**PF3D7_1469300 (Pre-rRNA-processing protein PNO1, putative), Plasmodium falciparum**

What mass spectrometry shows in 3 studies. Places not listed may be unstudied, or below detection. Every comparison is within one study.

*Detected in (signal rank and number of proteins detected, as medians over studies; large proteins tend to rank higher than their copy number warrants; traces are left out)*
  cultured cells: no. 1900 of 3800 (2 studies, 1200 to 2600)
  gametocytes: no. 2200 of 4300 (1 study)
  asexual blood stage (Plasmodium falciparum with Homo sapiens): no. 4100 of 5900 (1 study)